== Drosophila melanogaster Tsp42Ed – Tetraspanin ==

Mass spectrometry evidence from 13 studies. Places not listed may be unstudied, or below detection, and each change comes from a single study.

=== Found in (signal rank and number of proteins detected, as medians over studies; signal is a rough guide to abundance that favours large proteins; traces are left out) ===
- prepupa	rank 1000 of 6900 (1 study)
- midgut	rank 600 of 1400 (3 studies, 500 to 880)
- whole body	rank 1300 of 4300 (2 studies, 1100 to 1500)
- male accessory gland	rank 980 of 1500 (1 study)
- larva	rank 1800 of 5100 (2 studies, 1400 to 2300)
- flight muscle	rank 1400 of 2200 (1 study)
- testis	rank 2700 of 5700 (1 study)

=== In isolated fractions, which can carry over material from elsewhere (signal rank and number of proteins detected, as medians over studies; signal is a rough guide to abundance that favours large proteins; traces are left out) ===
- L2-4 cells, membranes	rank 370 of 3900 (1 study)
- L2-4 cells, cytoplasm	rank 610 of 3300 (1 study)
- L2-4 cells, soluble nuclear extract	rank 780 of 3800 (1 study)
- L2-4 cells, final pellet	rank 850 of 3300 (1 study)

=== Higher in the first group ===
- Virilizer knockdown vs lacZ control knockdown, in Drosophila S2R+ cells: 1.7-fold (n=4)

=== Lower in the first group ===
- P. entomophila infection (16 h) vs uninfected, in dissected guts of adult male Drosophila melanogaster: 2.1-fold (n=5)
- P. entomophila infection (16 h) vs uninfected, in dissected guts of adult female Drosophila melanogaster: 2.7-fold (n=5)